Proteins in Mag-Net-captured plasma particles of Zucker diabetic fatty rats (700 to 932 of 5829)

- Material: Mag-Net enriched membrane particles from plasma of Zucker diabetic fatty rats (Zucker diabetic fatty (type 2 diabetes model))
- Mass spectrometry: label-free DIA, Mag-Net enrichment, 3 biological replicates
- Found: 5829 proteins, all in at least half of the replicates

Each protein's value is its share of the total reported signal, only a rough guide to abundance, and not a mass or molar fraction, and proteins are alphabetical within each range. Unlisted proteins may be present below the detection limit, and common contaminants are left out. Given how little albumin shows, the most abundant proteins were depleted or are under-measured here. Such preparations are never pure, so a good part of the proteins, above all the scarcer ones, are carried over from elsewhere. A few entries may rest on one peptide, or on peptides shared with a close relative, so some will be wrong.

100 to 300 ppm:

| gene | accession | name | annotated in |
| --- | --- | --- | --- |
| Abcf1 | Q6MG08 | ATP-binding cassette sub-family F member 1 | cytoplasm and nucleus |
| Aco2 | Q9ER34 | Aconitate hydratase, mitochondrial | mitochondrion |
| Adamtsl2 | D4A4X6 | ADAMTS-like 2 |  |
| Ap1m1 | Q32Q06 | AP-1 complex subunit mu-1 | cytoplasmic vesicle and clathrin-coated vesicle membrane |
| Apoa5 | Q9QUH3 | Apolipoprotein A-V | secreted and early endosome |
| Atl3 | Q0ZHH6 | Atlastin-3 | endoplasmic reticulum |
| Atp5f1e | P29418 | ATP synthase F(1) complex subunit epsilon, mitochondrial | mitochondrion |
| Atp5mk | Q9JJW3 | ATP synthase F(0) complex subunit k, mitochondrial | mitochondrion |
| C1qtnf3 | B1WC91 | C1q and TNF related 3 |  |
| Cds2 | Q91XU8 | Phosphatidate cytidylyltransferase 2 | endoplasmic reticulum |
| Copg2 | D4ABY2 | Coatomer subunit gamma-2 | cytoplasm and cytosol |
| Crlf3 | A0A8I6AEZ7 | Cytokine receptor-like factor 3 |  |
| Cspg4 | Q00657 | Chondroitin sulfate proteoglycan 4 | cell membrane and apical cell membrane |
| Dctn3l1 | A0A8I6AIV4 | Dynactin 3-like 1 |  |
| Dlat | P08461 | Dihydrolipoyllysine-residue acetyltransferase component of pyruvate dehydrogenase complex, mitochondrial | mitochondrion |
| Eif4g1 | M0RD03 | Eukaryotic translation initiation factor 4 gamma, 1 |  |
| Eif5 | Q07205 | Eukaryotic translation initiation factor 5 | cytoplasm |
| ENSRNOG00000069828 | A0A8I5ZTK7 | Ig-like domain-containing protein |  |
| Fyco1 | D3Z9D2 | FYVE and coiled-coil domain autophagy adaptor 1 |  |
| Glipr2 | A0A8I5ZJ62 | GLI pathogenesis-related 2 |  |
| Hsd17b12 | Q6P7R8 | Very-long-chain 3-oxoacyl-CoA reductase | endoplasmic reticulum |
| Hspa9 | P48721 | Stress-70 protein, mitochondrial | mitochondrion and nucleus |
| Icoslg | F1LVL2 | Inducible T-cell co-stimulator ligand |  |
| Iqgap2 | A0A8I6AM38 | IQ motif containing GTPase activating protein 2 |  |
| Irag1 | D3ZDF3 | Inositol 1,4,5-triphosphate receptor associated 1 |  |
| Jchain | G3V6G1 | Joining chain of multimeric IgA and IgM |  |
| Kif5b | Q2PQA9 | Kinesin-1 heavy chain | cytoplasm and cytoskeleton |
| Kpna1 | P83953 | Importin subunit alpha-5 | cytoplasm and nucleus |
| Lgals3bp | O70513 | Galectin-3-binding protein | secreted and extracellular space |
| LOC100362738 | M0RD14 | Pyruvate kinase |  |
| Mgll | Q8R431 | Monoglyceride lipase | cytoplasm and cytosol |
| Nck2 | D4A3M8 | Cytoplasmic protein |  |
| Nid1 | P08460 | Nidogen-1 | secreted and extracellular space |
| Nmnat3 | F7F588 | Nicotinamide-nucleotide adenylyltransferase |  |
| Nras | Q04970 | GTPase NRas | cell membrane and Golgi |
| Ogdh | Q5XI78 | 2-oxoglutarate dehydrogenase complex component E1 | mitochondrion and nucleus |
| Olfm4 | D3ZMI6 | Olfactomedin 4 |  |
| Omd | Q9Z1S7 | Osteomodulin | secreted and extracellular space |
| P20759 | P20759 | Ig gamma-1 chain C region |  |
| Pcbp1 | A0A8I6AH91 | Poly(rC) binding protein 1 |  |
| Pdlim7 | Q9Z1Z9 | PDZ and LIM domain protein 7 | cytoplasm and cytoskeleton |
| Phb2 | Q5XIH7 | Prohibitin-2 | mitochondrion and cytoplasm |
| Plekha2 | A0A8I5ZTX1 | Pleckstrin homology domain containing A2 |  |
| Plp1 | P60203 | Myelin proteolipid protein | cell membrane and myelin membrane |
| Ppp1r7 | Q5HZV9 | Protein phosphatase 1 regulatory subunit 7 | nucleus |
| Prune1 | Q6AYG3 | Exopolyphosphatase PRUNE1 | cytoplasm and nucleus |
| Psmc5 | P62198 | 26S proteasome regulatory subunit 8 | cytoplasm and nucleus |
| Psmd1 | O88761 | 26S proteasome non-ATPase regulatory subunit 1 |  |
| Psmd12 | Q5XIC6 | Proteasome (Prosome, macropain) 26S subunit, non-ATPase, 12 |  |
| Psmd3 | A0A8I5ZNE7 | Proteasome 26S subunit, non-ATPase 3 |  |
| Ptprg | F1LP13 | protein-tyrosine-phosphatase |  |
| Rab3d | Q63942 | GTP-binding protein Rab-3D | cell membrane |
| RGD1304884 | D4A3C2 | Similar to RIKEN cDNA 6430548M08 |  |
| RT1-M2 | Q6W9J5 | MHC class Ib antigen |  |
| Septin11 | B3GNI6 | Septin-11 | cytoplasm and cytoskeleton |
| Serpina6 | P31211 | Corticosteroid-binding globulin | secreted |
| Slain2 | G3V6A2 | SLAIN motif family, member 2 |  |
| Snx5 | B1H267 | Sorting nexin-5 | endosome and early endosome |
| Spcs1 | D3ZFK5 | Signal peptidase complex subunit 1 |  |
| Specc1 | A0A0G2K5D7 | Sperm antigen with calponin homology and coiled-coil domains 1 |  |
| Spta1 | D4A678 | Spectrin, alpha, erythrocytic 1 |  |
| Ssr1 | Q7TPJ0 | Translocon-associated protein subunit alpha | endoplasmic reticulum |
| Tap1 | P36370 | Antigen peptide transporter 1 | endoplasmic reticulum |
| Tm9sf3 | A0A8I6A822 | Transmembrane 9 superfamily member |  |
| Tmed10 | Q63584 | Transmembrane emp24 domain-containing protein 10 | endoplasmic reticulum and Golgi |
| Ttyh3 | A0A0G2K0W3 | Protein tweety homolog |  |
| Tufm | P85834 | Elongation factor Tu, mitochondrial | mitochondrion |
| Twf1 | Q5RJR2 | Twinfilin-1 | cytoplasm and cytoskeleton |
| Txnl1 | Q920J4 | Thioredoxin-like protein 1 | cytoplasm and nucleus |
| Uqcrc2 | P32551 | Cytochrome b-c1 complex subunit 2, mitochondrial | mitochondrion |
| Vamp8 | Q9WUF4 | Vesicle-associated membrane protein 8 | lysosome and late endosome membrane |
| Vav1 | P54100 | Proto-oncogene vav |  |

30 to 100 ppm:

| gene | accession | protein | annotated in |
| --- | --- | --- | --- |
| Abi1 | Q9QZM5 | Abl interactor 1 | cytoplasm and nucleus |
| Acaa2 | P13437 | 3-ketoacyl-CoA thiolase, mitochondrial | mitochondrion |
| Acadm | P08503 | Medium-chain specific acyl-CoA dehydrogenase, mitochondrial | mitochondrion |
| Actn3 | Q8R4I6 | Actinin alpha 3 |  |
| Adam10 | Q10743 | Disintegrin and metalloproteinase domain-containing protein 10 | cell membrane and Golgi |
| Aldh9a1 | Q9JLJ3 | 4-trimethylaminobutyraldehyde dehydrogenase | cytoplasm and cytosol |
| Anxa11 | F7FLB7 | Annexin |  |
| Ap2s1 | P62744 | AP-2 complex subunit sigma | cell membrane and membrane |
| Apeh | P13676 | Acylamino-acid-releasing enzyme | cytoplasm |
| Arcn1 | Q66H80 | Coatomer subunit delta | cytoplasm and Golgi |
| Arhgef12 | A0A0G2K860 | Rho guanine nucleotide exchange factor 12 |  |
| Arhgef6 | Q5XXR3 | Rho guanine nucleotide exchange factor 6 | cell projection and lamellipodium |
| Arih2 | D3ZJB8 | RBR-type E3 ubiquitin transferase |  |
| Arpc1a | Q99PD4 | Actin-related protein 2/3 complex subunit 1A | cytoplasm and cytoskeleton |
| Aspn | M0R5F1 | Asporin |  |
| Atp5if1 | Q03344 | ATPase inhibitor, mitochondrial | mitochondrion |
| Bcat2 | O35854 | Branched-chain-amino-acid aminotransferase, mitochondrial | mitochondrion |
| Bsg | P26453 | Basigin | cell membrane and photoreceptor inner segment |
| Btk | A0A0G2K6M9 | Tyrosine-protein kinase |  |
| Cd38 | Q64244 | ADP-ribosyl cyclase/cyclic ADP-ribose hydrolase 1 | cell membrane |
| Chchd3 | A0A8I6AGG9 | Coiled-coil-helix-coiled-coil-helix domain containing 3 |  |
| Chmp3 | Q8CGS4 | Charged multivesicular body protein 3 | cytoplasm and cytosol |
| Cmpk1 | Q4KM73 | UMP-CMP kinase | nucleus and cytoplasm |
| Copz1 | A0A8I6GK73 | Coatomer subunit zeta |  |
| Cpt1a | P32198 | Carnitine O-palmitoyltransferase 1, liver isoform | mitochondrion |
| Csk | P32577 | Tyrosine-protein kinase CSK | cytoplasm and cell membrane |
| Ctsz | Q9R1T3 | Cathepsin Z | secreted |
| Cyc1 | D3ZFQ8 | Cytochrome c-1 |  |
| Dcaf6 | A0A8I5ZQH9 | DDB1 and CUL4 associated factor 6 |  |
| Derl1 | Q5RKH9 | Derlin |  |
| Dnaja2 | O35824 | DnaJ homolog subfamily A member 2 | membrane |
| Dock8 | A0A8I6A829 | Dedicator of cytokinesis 8 |  |
| Dynll1 | P63170 | Dynein light chain 1, cytoplasmic | cytoplasm and cytoskeleton |
| Eif3a | Q1JU68 | Eukaryotic translation initiation factor 3 subunit A | cytoplasm |
| Eif3h | Q6P9U8 | Eukaryotic translation initiation factor 3 subunit H | cytoplasm |
| Eif3j | A0JPM9 | Eukaryotic translation initiation factor 3 subunit J | cytoplasm |
| Eif4a2 | Q5RKI1 | Eukaryotic initiation factor 4A-II |  |
| Eipr1 | Q5PPK9 | EARP and GARP complex-interacting protein 1 | Golgi |
| Eml4 | A0A0G2K2Z0 | EMAP like 4 |  |
| ENSRNOG00000062500 | A0A8I5Y2B8 | Peroxiredoxin C-terminal domain-containing protein |  |
| ENSRNOG00000063707 | A0A8I5Y662 | Ig-like domain-containing protein |  |
| ENSRNOG00000065952 | A0A8I6ALW9 | Ig-like domain-containing protein |  |
| ENSRNOG00000066380 | A0A0G2K828 | Ig-like domain-containing protein |  |
| ENSRNOG00000066904 | A0A8I5Y735 | Immunoglobulin V-set domain-containing protein |  |
| ENSRNOG00000069838 | M0RCL7 | Ig-like domain-containing protein |  |
| ENSRNOG00000070192 | A0A8I5ZY02 | Ig-like domain-containing protein |  |
| ENSRNOG00000070415 | A0A8I6AGQ4 | Ig-like domain-containing protein |  |
| ENSRNOG00000070816 | A0A8I6G7J3 | Ig-like domain-containing protein |  |
| Fbxo30 | Q5XI67 | F-box only protein 30 |  |
| Fcmr | Q5M871 | Immunoglobulin mu Fc receptor | cell membrane and early endosome membrane |
| Fis1 | P84817 | Mitochondrial fission 1 protein | mitochondrion and peroxisome |
| Fryl | A0A8I5ZTH4 | FRY like transcription coactivator |  |
| Fut8 | Q6EV76 | Alpha-(1,6)-fucosyltransferase | Golgi |
| Galnt1 | Q10473 | Polypeptide N-acetylgalactosaminyltransferase 1 | Golgi and secreted |
| Gapvd1 | A0A8I5Y674 | GTPase activating protein and VPS9 domains 1 |  |
| Gatm | P50442 | Glycine amidinotransferase, mitochondrial | mitochondrion |
| Gdi1 | P50398 | Rab GDP dissociation inhibitor alpha | cytoplasm and Golgi |
| Get3 | G3V9T7 | ATPase Get3 | cytoplasm and endoplasmic reticulum |
| Gnai3 | P08753 | Guanine nucleotide-binding protein G(i) subunit alpha-3 | cytoplasm and cell membrane |
| Gng11 | P61954 | Guanine nucleotide-binding protein G(I)/G(S)/G(O) subunit gamma-11 | cell membrane |
| Gng5 | P63219 | Guanine nucleotide-binding protein G(I)/G(S)/G(O) subunit gamma-5 | cell membrane |
| Gpx4 | P36970 | Phospholipid hydroperoxide glutathione peroxidase | nucleus and nucleolus |
| Gtpbp2 | D4ABV1 | GTP binding protein 2 |  |
| Hsd17b10 | O70351 | 3-hydroxyacyl-CoA dehydrogenase type-2 | mitochondrion |
| Hsd17b4 | P97852 | Peroxisomal multifunctional enzyme type 2 | peroxisome |
| Idh3a | Q99NA5 | Isocitrate dehydrogenase [NAD] subunit alpha, mitochondrial | mitochondrion |
| Immt | Q3KR86 | MICOS complex subunit Mic60 | mitochondrion |
| Ipo5 | D4A781 | Importin 5 |  |
| Kcna3 | P15384 | Potassium voltage-gated channel subfamily A member 3 | cell membrane |
| Kdm5a | A0A8I5ZPK6 | [histone H3]-trimethyl-L-lysine(4) demethylase |  |
| Kpna4 | F7FQB8 | Karyopherin subunit alpha 4 |  |
| Lamc1 | F1MAA7 | Laminin subunit gamma 1 |  |
| Lgalsl | B4F7A3 | Galectin-like |  |
| Lima1 | F1LR10 | LIM domain and actin-binding protein 1 | cytoplasm and cell junction |
| Lpcat3 | Q5FVN0 | Lysophospholipid acyltransferase 5 | endoplasmic reticulum |
| Lrrc32 | A0A8I5ZYB9 | Leucine rich repeat containing 32 |  |
| Mark3 | Q8VHF0 | MAP/microtubule affinity-regulating kinase 3 | cell membrane and cell projection |
| Mia3 | A0A0G2JVM2 | MIA SH3 domain ER export factor 3 |  |
| Mif | P30904 | Macrophage migration inhibitory factor | secreted and cytoplasm |
| Mlec | Q5FVQ4 | Malectin | endoplasmic reticulum |
| Mtch2 | A0A8I6AK45 | Mitochondrial carrier 2 |  |
| Mthfd2 | D4A1Y5 | methenyltetrahydrofolate cyclohydrolase |  |
| Myct1 | D3ZUL5 | Myc target 1 |  |
| Naca | M0R9L0 | Nascent polypeptide associated complex subunit alpha |  |
| Nap1l4 | Q5U2Z3 | Nucleosome assembly protein 1-like 4 | nucleus and cytoplasm |
| Nat8f1 | Q9QXT4 | N-acetyltransferase 8F1 | membrane |
| Nt5c2 | D3ZMY7 | Cytosolic purine 5'-nucleotidase | cytoplasm and cytosol |
| Orm1 | P02764 | Alpha-1-acid glycoprotein | secreted |
| Oxct1 | B2GV06 | Succinyl-CoA:3-ketoacid coenzyme A transferase 1, mitochondrial | mitochondrion |
| Pacs1 | O88588 | Phosphofurin acidic cluster sorting protein 1 | Golgi |
| Pcsk5 | P41413 | Proprotein convertase subtilisin/kexin type 5 | secreted and endomembrane system |
| Pdhb | P49432 | Pyruvate dehydrogenase E1 component subunit beta, mitochondrial | mitochondrion |
| Pgd | P85968 | 6-phosphogluconate dehydrogenase, decarboxylating | cytoplasm |
| Pigr | P15083 | Polymeric immunoglobulin receptor | cell membrane and secreted |
| Pik3c2b | A0A0G2K1Q0 | Phosphatidylinositol-4-phosphate 3-kinase, catalytic subunit type 2 beta |  |
| Pkdcc | A0A8I5ZP57 | Protein kinase domain containing, cytoplasmic |  |
| Pla2g7 | Q5M7T7 | Phospholipase A2 group VII |  |
| Plcg2 | P24135 | 1-phosphatidylinositol 4,5-bisphosphate phosphodiesterase gamma-2 | membrane raft |
| Plekho2 | A0A8I6APP3 | Pleckstrin homology domain containing O2 |  |
| Plxnb2 | A0A0G2K2Y9 | Plexin B2 |  |
| Pnp | P85973 | Purine nucleoside phosphorylase | cytoplasm |
| Ppp1cb | P62142 | Serine/threonine-protein phosphatase PP1-beta catalytic subunit | cytoplasm and nucleus |
| Ppp2cb | P62716 | Serine/threonine-protein phosphatase 2A catalytic subunit beta isoform | cytoplasm and nucleus |
| Ppp3ca | P63329 | Protein phosphatase 3 catalytic subunit alpha | cytoplasm and cell membrane |
| Ppp6c | Q64620 | Serine/threonine-protein phosphatase 6 catalytic subunit | mitochondrion and cytoplasm |
| Ppp6r3 | D3ZBT9 | Protein phosphatase 6, regulatory subunit 3 |  |
| Psmc2 | Q63347 | 26S proteasome regulatory subunit 7 | cytoplasm |
| Psmc3 | Q63569 | 26S proteasome regulatory subunit 6A | cytoplasm and nucleus |
| Psmc4 | Q63570 | 26S proteasome regulatory subunit 6B | cytoplasm and nucleus |
| Psmd13 | B0BN93 | 26S proteasome non-ATPase regulatory subunit 13 |  |
| Psmd2 | Q4FZT9 | 26S proteasome non-ATPase regulatory subunit 2 |  |
| Psme1 | Q63797 | Proteasome activator complex subunit 1 |  |
| Ptgir | P43253 | Prostacyclin receptor | cell membrane |
| Rab2a | P05712 | Ras-related protein Rab-2A | endoplasmic reticulum and melanosome |
| Rab35 | Q5U316 | Ras-related protein Rab-35 | cell membrane and membrane |
| Rab5c | B0BNK1 | RAB5C, member RAS oncogene family |  |
| Rabgap1 | A0A8I5Y656 | RAB GTPase activating protein 1 |  |
| Ripor3 | D3ZX40 | RIPOR family member 3 |  |
| Rplp0 | P19945 | Large ribosomal subunit protein uL10 | nucleus and cytoplasm |
| Rpn2 | P25235 | Dolichyl-diphosphooligosaccharide--protein glycosyltransferase subunit 2 | endoplasmic reticulum |
| Ruvbl1 | P60123 | RuvB-like 1 | nucleus and nucleoplasm |
| Sar1b | Q5HZY2 | Small COPII coat GTPase SAR1B | endoplasmic reticulum and Golgi |
| Sccpdh | Q6AY30 | Saccharopine dehydrogenase-like oxidoreductase |  |
| Sec23ip | G3V8Q8 | SEC23 interacting protein |  |
| Sfxn1 | Q63965 | Sideroflexin-1 | mitochondrion |
| Sgta | O70593 | Small glutamine-rich tetratricopeptide repeat-containing protein alpha | cytoplasm and nucleus |
| Skp1 | Q6PEC4 | S-phase kinase-associated protein 1 |  |
| Slc25a12 | F1LX07 | Electrogenic aspartate/glutamate antiporter SLC25A12, mitochondrial | mitochondrion |
| Slc44a1 | Q8VII6 | Choline transporter-like protein 1 | cell membrane and mitochondrion |
| Slk | O08815 | STE20-like serine/threonine-protein kinase | cytoplasm |
| Slmap | P0C219 | Sarcolemmal membrane-associated protein | cell membrane and sarcolemma |
| Smtn | A0A8I6AH70 | Smoothelin |  |
| Snap23 | O70377 | Synaptosomal-associated protein 23 | cell membrane and synapse |
| Sntb1 | D3ZWC6 | Syntrophin, beta 1 |  |
| Snx1 | Q99N27 | Sorting nexin-1 | endosome membrane and Golgi |
| Sort1 | O54861 | Sortilin | Golgi and endosome membrane |
| Spcs3 | D3ZF12 | Signal peptidase complex subunit 3 |  |
| Spn | P13838 | Leukosialin | membrane and cell projection |
| Spp1 | P08721 | Osteopontin | secreted |
| Stip1 | O35814 | Stress-induced-phosphoprotein 1 | cytoplasm and nucleus |
| Stk26 | A0A8I6GBQ0 | Protein kinase domain-containing protein |  |
| Stk4 | A0A8I6A0F8 | non-specific serine/threonine protein kinase |  |
| Strip1 | G3V8E2 | Striatin interacting protein 1 |  |
| Stt3b | B2RYD7 | dolichyl-diphosphooligosaccharide--protein glycotransferase |  |
| Syap1 | F7F350 | Synapse associated protein 1 |  |
| Sypl1 | A0A0G2KA82 | Synaptophysin-like 1 |  |
| Tacc1 | A0A0G2K9K2 | Transforming, acidic coiled-coil containing protein 1 |  |
| Tbcb | Q1RP74 | Tubulin folding cofactor B |  |
| Thy1 | P01830 | Thy-1 membrane glycoprotein | cell membrane |
| Tmed7 | D3ZTX0 | Transmembrane emp24 domain-containing protein 7 | endoplasmic reticulum and Golgi |
| Tmem245 | D3ZXD8 | Transmembrane protein 245 | membrane |
| Tns3 | A0A8I6A502 | Tensin 3 |  |
| Tpp2 | Q64560 | Tripeptidyl-peptidase 2 | cytoplasm and nucleus |
| Tpst2 | Q5RJS8 | Protein-tyrosine sulfotransferase 2 | Golgi |
| Ubr4 | Q2TL32 | E3 ubiquitin-protein ligase UBR4 | cytoplasm and cytoskeleton |
| Uqcrfs1 | P20788 | Cytochrome b-c1 complex subunit Rieske, mitochondrial | mitochondrion |
| Vamp7 | Q9JHW5 | Vesicle-associated membrane protein 7 | cytoplasmic vesicle and secretory vesicle membrane |
| Vps13a | A0A8I6A4A2 | Vacuolar protein sorting 13 homolog A |  |
| Vps35 | G3V8A5 | Vacuolar protein sorting-associated protein 35 |  |
| Was | M0RBE8 | Wiskott-Aldrich syndrome |  |
| Xdh | P22985 | Xanthine dehydrogenase/oxidase | peroxisome and cytoplasm |